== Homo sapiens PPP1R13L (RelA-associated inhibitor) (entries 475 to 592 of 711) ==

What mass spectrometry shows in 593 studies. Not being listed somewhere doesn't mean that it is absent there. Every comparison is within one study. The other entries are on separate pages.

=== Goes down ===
- KSFM vs MEM culture medium in RWPE-1 cells — human RWPE-1 benign prostate epithelial cells — 1.7x (n=3)
- 10 µM TBBPS vs DMSO (8 days) — in vitro differentiated human SGBS adipocytes — 1.7x (n=4)
- 10 µM TCBPA vs DMSO (8 days) — in vitro differentiated human SGBS adipocytes — 1.6x (n=4)
- 10 µM TCBPS vs DMSO (8 days) — in vitro differentiated human SGBS adipocytes — 1.5x (n=4)
- MPP8 knockout vs non-targeting control — human SK-N-BE2 neuroblastoma cells expressing Cas9 — quantified only in NTC control (n=3)
- 10 µM L41 (72 h) vs untreated — human U251 glioblastoma cells — 1.7x (n=3)
- TBXT-inhibiting DARPin D4 vs control DARPin E3_5, both with non-targeting sgRNA — human UM-Chor1 chordoma cells expressing Cas9 — 1.7x (n=3)
- TBXT-inhibiting DARPin D4 vs control DARPin E3_5, both with IGFBP3 knockout — human UM-Chor1 chordoma cells expressing Cas9 — 1.8x (n=3)

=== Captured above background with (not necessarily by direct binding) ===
- 2E7 antibody pull-down vs control IgG pull-down, both with in situ crosslinking — antibody pull-downs from live cultured human cells — quantified only in 2E7 crosslinked (n=2)
- TOM20-miniTurbo BioID vs CPT1A-miniTurbo BioID control — streptavidin pull-downs of biotinylated proteins from human HCT116 cells expressing endogenous miniTurbo fusions — 2.2x (n=2)
- anti-IGF2BP3 pull-down vs control IgG, DMSO vehicle — anti-IGF2BP3 or control IgG immunoprecipitates from human HCT116 cells — 18x (n=3)
- anti-IGF2BP3 pull-down vs control IgG, tunicamycin — anti-IGF2BP3 or control IgG immunoprecipitates from human HCT116 cells — 16x (n=3)
- TurboID-MCL1 pull-down vs TurboID-GFP alone — streptavidin pull-downs from human HCT116 cells expressing TurboID-MCL1 vs streptavidin pull-downs from human HCT116 cells expressing TurboID-GFP — quantified only in MCL1 bait (n=3)
- PP1alpha pull-down vs GFP alone — Strep-Tactin pull-downs from human HEK293 Flp-In T-REx cells stably expressing Strep-HA tagged bait proteins — 870x (n=3)
- wild-type TTP-APEX2 pull-down vs GFP-APEX2 pull-down — streptavidin pull-downs of APEX2-labelled proteins from human HEK293 cells expressing APEX2-fused constructs — 3.1x (n=3)
- HA-miniTurboID-DPP9 S730A pull-down vs cells without bait, both with thapsigargin — streptavidin pull-downs of biotinylated proteins from human HEK293 DPP9 knockout Flp-In T-REx cells — quantified only in mTB-DPP9 S730A bait (n=2)
- anti-SSBP1 antibody vs control IgG — antibody-guided proximity-labeling pull-downs from human HEK293T cells — quantified only in SSBP1 antibody (n=3)
- anti-TOMM20 antibody vs control IgG — antibody-guided proximity-labeling pull-downs from human HEK293T cells — 5x (n=3)
- PPP1CA-FLAG pull-down (non-targeting siRNA) vs empty FLAG vector — anti-FLAG pull-downs from human HEK293T cells — quantified only in PPP1CA siCTRL (n=3)
- PPP1CA-FLAG pull-down (URI1 siRNA) vs empty FLAG vector — anti-FLAG pull-downs from human HEK293T cells — quantified only in PPP1CA siURI1 (n=3)
- wild-type ZFP36L1-APEX2 pull-down vs GFP-APEX2 control — streptavidin pull-downs of APEX2-labelled proteins from human HEK293T cells expressing APEX2 fusion constructs — 3.6x (n=3)
- TurboID::SQSTM1 pull-down vs TurboID alone — streptavidin pull-downs of biotinylated proteins from human HEK-293T cells transduced with lentiviral constructs — 5.2x (n=4)
- GFP-WDFY2 pull-down vs GFP alone — GFP-Trap pull-downs from human hTERT-RPE1 cells stably expressing GFP-WDFY2 vs GFP-Trap pull-downs from human hTERT-RPE1 cells stably expressing GFP — quantified only in GFP-WDFY2 (n=3)
- OPTN E50K-BirA* pull-down vs BirA* alone — streptavidin pull-downs from human hTERT RPE-1 cells after biotin labelling — 2.1x (n=2)
- AS25 monobody pull-down vs HA4 Y87A control monobody pull-down — streptavidin pull-downs with biotinylated monobodies from human K562 cell lysate — 3.4x (n=3)
- D-DAM21 pull-down vs L-DAM21 pull-down — streptavidin pull-downs with biotinylated monobodies from human K562 cell lysate — 3.2x (n=3)
- BirA-YAP pull-down vs BirA empty — streptavidin BioID pull-downs from human LX-2 hepatic stellate cells — quantified only in BirA-YAP (n=3)
- BirA-TAZ pull-down vs BirA empty — streptavidin BioID pull-downs from human LX-2 hepatic stellate cells — quantified only in BirA-TAZ (n=3)

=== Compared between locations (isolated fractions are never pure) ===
- blood outgrowth endothelial cells vs umbilical vein endothelial cells, both untreated — Homo sapiens — 1.9x higher (n=3)
- immune-enriched vs tumor-enriched cellular neighborhood — archival FFPE triple-negative breast cancer tissue, laser-microdissected cellular neighborhoods — 1.9x lower (n=4)
- nucleus vs cytosol, resting cells — Homo sapiens CD4+ T cells — 2.9x lower (n=3)
- membrane/organelle fraction vs cytosol, resting cells — Homo sapiens CD4+ T cells — 2.1x lower (n=3)
- cultured fibroblasts vs cultured keratinocytes — Homo sapiens — 4.2x lower (n=5)
- epithelium overlying fibroblastic foci vs IPF alveoli — laser-capture microdissected formalin-fixed lung tissue from humans — 2x higher (n=11)
- FOXJ1-positive vs FOXJ1-negative epithelium — laser-microdissected epithelial cells from human fallopian tube lesions and high-grade serous carcinoma — 1.5x lower (n=25)
- foreskin fibroblasts vs HS980 embryonic stem cells — Homo sapiens — 1.3x higher (n=3)
- hepatic stellate cells vs hepatocytes — Homo sapiens — 14x higher (n=3)
- HepG2 cells vs PH5CH hepatocytes — Homo sapiens — 9.3x lower (n=3)
- HT-29 cells vs iPSCs — Homo sapiens — 3.4x higher (n=3)
- HUVECs vs iPSCs — Homo sapiens — 9.6x higher (n=3)
- liver sinusoidal endothelial cells vs hepatocytes — Homo sapiens — 11x higher (n=3)
- MoVes vs small EVs — extracellular vesicles from human MDA-MB-231 breast cancer cells — 1.9x lower (n=3)
- islets vs exocrine tissue, non-pregnant — Homo sapiens — 1.7x lower (n=6)
- stroma vs tumor epithelium — Homo sapiens — 1.8x higher (n=15)
- PC3 vs 22RV1 cells, both vehicle controls in full medium — Homo sapiens — 1.7x lower (n=2)
- RKO cells vs iPSCs — Homo sapiens — 3.4x lower (n=3)

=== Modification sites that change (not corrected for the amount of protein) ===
- S102 phosphorylation (Q8WUF5): 10% serum (10 min) vs untreated — human cardiac myocytes (HCM) in culture — 220x lower (n=4)
- S102 phosphorylation (Q8WUF5): 10% serum (10 min) vs untreated — human DLD-1 cells — 1.9x lower (n=4)
- S102 phosphorylation (Q8WUF5): MRTX1257 (24 h) vs DMSO — human NCI-H358 lung cancer cells — 1.5x higher (n=4)
- S102 phosphorylation (Q8WUF5): MRTX1257 (72 h) vs DMSO — human NCI-H358 lung cancer cells — 1.7x higher (n=4)
- S102 phosphorylation (Q8WUF5): 10% serum (10 min) vs untreated — human ML-1 cells — 110x lower (n=4)
- S102 phosphorylation (Q8WUF5): cisplatin for 24 h vs untreated, V5-CT45 cells — human OVCAR5 ovarian cancer cells — 1.8x higher (n=4)
- S102 phosphorylation (Q8WUF5): USP7 inhibitor (4 h) vs untreated — human retinal pigment epithelial cells — 1.5x higher (n=2)
- S102 phosphorylation (Q8WUF5): okadaic acid vs untreated — human retinal pigment epithelial cells — 2.1x higher (n=3)
- S102 phosphorylation (Q8WUF5): MRTX1257 (24 h) vs DMSO — human SW837 colorectal cancer cells — 1.5x higher (n=4)
- S102 and/or S110 and/or S113 phosphorylation (Q8WUF5): 2 µM rosiglitazone vs solvent control — differentiated human SGBS adipocytes at day 12 — 3.7x lower (n=4)
- S110 phosphorylation (Q8WUF5): CT45 siRNA vs control siRNA, carboplatin — human 59M ovarian cancer cells — 1.6x higher (n=4)
- S110 phosphorylation (Q8WUF5): USP7 inhibitor (2 h) vs untreated — human retinal pigment epithelial cells — 1.3x higher (n=3)
- S110 phosphorylation (Q8WUF5): USP7 inhibitor (4 h) vs untreated — human retinal pigment epithelial cells — 1.5x higher (n=2)
- S110 phosphorylation (Q8WUF5): okadaic acid vs untreated — human retinal pigment epithelial cells — 1.8x higher (n=3)
- S110 phosphorylation (Q8WUF5): 10 µM ALGERNON (72 h) vs untreated — human U251 glioblastoma cells — 2.2x higher (n=4)
- S113 phosphorylation (Q8WUF5): CT45 siRNA vs control siRNA, untreated — human 59M ovarian cancer cells — 1.7x higher (n=4)
- S113 phosphorylation (Q8WUF5): RICTOR shRNA vs scrambled shRNA, both not irradiated — human ACHN kidney cancer cells with RICTOR shRNA vs human ACHN kidney cancer cells with scrambled shRNA — 2.3x higher (n=4)
- S113 phosphorylation (Q8WUF5): 10% serum (10 min) vs untreated — human BT-474 cells — 1.6x higher (n=4)
- S113 phosphorylation (Q8WUF5): 10% serum (10 min) vs untreated — human cardiac myocytes (HCM) in culture — 1.8x higher (n=4)
- S113 phosphorylation (Q8WUF5): 10% serum (10 min) vs untreated — human DLD-1 cells — 2.5x higher (n=4)
- S113 phosphorylation (Q8WUF5): 10% serum (10 min) vs untreated — human HaCaT cells — 1.8x higher (n=4)
- S113 phosphorylation (Q8WUF5): Salmonella infection (30 min) vs uninfected — human HCT116 cells — 1.8x lower (n=3)
- S113 phosphorylation (Q8WUF5): Salmonella infection (2 h) vs uninfected — human HCT116 cells — 2x lower (n=3)
- S113 phosphorylation (Q8WUF5): erdafitinib-resistant vs parental — human JMSU1 bladder cancer cells — 5.7x higher (n=3)
- S113 phosphorylation (Q8WUF5): 10% serum (10 min) vs untreated — human ML-1 cells — 2.5x higher (n=4)
- S113 phosphorylation (Q8WUF5): USP7 inhibitor (2 h) vs untreated — human retinal pigment epithelial cells — 1.3x higher (n=3)
- S113 phosphorylation (Q8WUF5): USP7 inhibitor (4 h) vs untreated — human retinal pigment epithelial cells — 1.6x higher (n=2)
- S113 phosphorylation (Q8WUF5): okadaic acid vs untreated — human retinal pigment epithelial cells — 1.4x higher (n=3)
- S113 phosphorylation (Q8WUF5): 4 days vs 0 min of differentiation — human pluripotent stem cells differentiating into cerebral organoids — 1.7x lower (n=4)
- S113 phosphorylation (Q8WUF5): 8 days vs 0 min of differentiation — human pluripotent stem cells differentiating into cerebral organoids — 1.8x lower (n=4)
- S113 phosphorylation (Q8WUF5): LB-100 (4 µM, 12 h) vs untreated — human SW-480 colorectal adenocarcinoma cells — 2x higher (n=4)
- S113 phosphorylation (Q8WUF5): 10 µM ALGERNON (72 h) vs untreated — human U251 glioblastoma cells — 2.2x higher (n=4)
- S119 phosphorylation (Q8WUF5): MRTX1257 (72 h) vs DMSO — human NCI-H358 lung cancer cells — 1.6x higher (n=4)
- S120 phosphorylation (Q8WUF5): 10% serum (10 min) vs untreated — human BT-474 cells — 2.6x higher (n=4)
- S120 phosphorylation (Q8WUF5): 10% serum (10 min) vs untreated — human cardiac myocytes (HCM) in culture — 18x higher (n=4)
- S120 phosphorylation (Q8WUF5): 10% serum (10 min) vs untreated — human DLD-1 cells — 2.2x higher (n=4)
- S120 phosphorylation (Q8WUF5): MRTX1257 (72 h) vs DMSO — human NCI-H358 lung cancer cells — 1.9x higher (n=4)
- S120 phosphorylation (Q8WUF5): 10% serum (10 min) vs untreated — human ML-1 cells — 5.3x higher (n=4)
- S120 phosphorylation (Q8WUF5): MRTX1257 (24 h) vs DMSO — human SW837 colorectal cancer cells — 1.4x higher (n=4)
- S134 phosphorylation (Q8WUF5): 10% serum (10 min) vs untreated — human DLD-1 cells — 1.6x lower (n=4)
- S134 phosphorylation (Q8WUF5): MRTX1257 (24 h) vs DMSO — human NCI-H358 lung cancer cells — 1.4x higher (n=4)
- S134 phosphorylation (Q8WUF5): MRTX1257 (72 h) vs DMSO — human NCI-H358 lung cancer cells — 1.4x higher (n=4)
- S134 phosphorylation (Q8WUF5): Salmonella infection (30 min) vs uninfected — human HCT116 cells — 2.3x lower (n=3)
- S134 phosphorylation (Q8WUF5): advanced heart failure vs non-failing control — left ventricle myocardium of adult humans — 1.7x lower (n=8)
- S134 phosphorylation (Q8WUF5): okadaic acid vs untreated — human retinal pigment epithelial cells — 2.4x higher (n=3)
- S134 phosphorylation (Q8WUF5): DYRK1B-SFB overexpression (doxycycline, 36 h) vs DYRK1B control line — human RPE1 epithelial cells — 1.9x lower (n=2)
- S134 phosphorylation (Q8WUF5): DYRK1A(WT)-SFB overexpression vs parental — human RPE-1 retinal pigment epithelial cells — 1.3x lower (n=4)
- S134 phosphorylation (Q8WUF5): hypoxia and glucose deprivation vs normoxia and glucose-replete — human T24 bladder cancer cells — 2.5x lower (n=3)
- S140 phosphorylation (Q8WUF5): MRTX1257 (72 h) vs DMSO — human NCI-H358 lung cancer cells — 1.8x higher (n=4)
- S140 phosphorylation (Q8WUF5): MRTX1257 (24 h) vs DMSO — human SW837 colorectal cancer cells — 1.5x higher (n=4)
- S152 phosphorylation (Q8WUF5): 10% serum (10 min) vs untreated — human BT-474 cells — 1.6x higher (n=4)
- S152 phosphorylation (Q8WUF5): 10% serum (10 min) vs untreated — human HaCaT cells — 3.8x higher (n=4)
- S152 phosphorylation (Q8WUF5): 10% serum (10 min) vs untreated — human ML-1 cells — 1.9x higher (n=4)
- S158 phosphorylation (Q8WUF5): hypoxia and glucose deprivation vs normoxia and glucose-replete — human 5637 bladder cancer cells — 2.4x higher (n=3)
- S158 phosphorylation (Q8WUF5): bFGF (50 ng/ml, 5 min) vs PBS, both with DMSO pretreatment — human D425 medulloblastoma cells — 1.5x higher (n=3)
- S158 phosphorylation (Q8WUF5): bFGF (50 ng/ml, 5 min) vs PBS, both with Prostetin pretreatment — human D425 medulloblastoma cells — 1.5x higher (n=3)
- S158 phosphorylation (Q8WUF5): 10% serum (10 min) vs untreated — human DLD-1 cells — 2.1x lower (n=4)
- S158 phosphorylation (Q8WUF5): 10% serum (10 min) vs untreated — human HaCaT cells — 3.4x lower (n=4)
- S158 phosphorylation (Q8WUF5): Salmonella infection (30 min) vs uninfected — human HCT116 cells — 3.4x lower (n=3)
- S158 phosphorylation (Q8WUF5): Salmonella infection (2 h) vs uninfected — human HCT116 cells — 2.8x lower (n=3)
- S158 phosphorylation (Q8WUF5): USP7 inhibitor (2 h) vs untreated — human retinal pigment epithelial cells — 1.4x higher (n=3)
- S158 phosphorylation (Q8WUF5): USP7 inhibitor (4 h) vs untreated — human retinal pigment epithelial cells — 1.6x higher (n=2)
- S158 phosphorylation (Q8WUF5): 4 days vs 0 min of differentiation — human pluripotent stem cells differentiating into cerebral organoids — 1.9x lower (n=4)
- S158 phosphorylation (Q8WUF5): 8 days vs 0 min of differentiation — human pluripotent stem cells differentiating into cerebral organoids — 1.4x lower (n=4)
- S183 phosphorylation (Q8WUF5): 10% serum (10 min) vs untreated — human BT-474 cells — 3.1x higher (n=4)
- S183 phosphorylation (Q8WUF5): 10% serum (10 min) vs untreated — human cardiac myocytes (HCM) in culture — 2.9x higher (n=4)
- S183 phosphorylation (Q8WUF5): 10% serum (10 min) vs untreated — human DLD-1 cells — 3x higher (n=4)
- S183 phosphorylation (Q8WUF5): Salmonella infection (30 min) vs uninfected — human HCT116 cells — 4.1x lower (n=3)
- S183 phosphorylation (Q8WUF5): Salmonella infection (2 h) vs uninfected — human HCT116 cells — 3.6x lower (n=3)
- S183 phosphorylation (Q8WUF5): 10% serum (10 min) vs untreated — human ML-1 cells — 5.6x higher (n=4)
- S183 phosphorylation (Q8WUF5): USP7 inhibitor (2 h) vs untreated — human retinal pigment epithelial cells — 2.7x higher (n=3)
- S183 phosphorylation (Q8WUF5): USP7 inhibitor (4 h) vs untreated — human retinal pigment epithelial cells — 3.5x higher (n=2)